CD630_01150, 4Fe-4S ferredoxin, iron-sulfur binding domain protein, delta subunit in Clostridioides difficile [Q18CK1]

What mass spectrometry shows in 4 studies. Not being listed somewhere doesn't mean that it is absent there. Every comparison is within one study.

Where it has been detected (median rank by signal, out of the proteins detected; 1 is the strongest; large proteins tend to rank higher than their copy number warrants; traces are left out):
• cultured cells [rank 22 of 1600 (3 studies, 17 to 130)]
• cultured cells (Clostridioides difficile with Agathobacter rectalis) [rank 46 of 1700 (1 study)]

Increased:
• spores of Clostridioides difficile 630 vs vegetative cells of Clostridioides difficile 630 grown in culture | spores vs vegetative cells | 3.1× (n=3)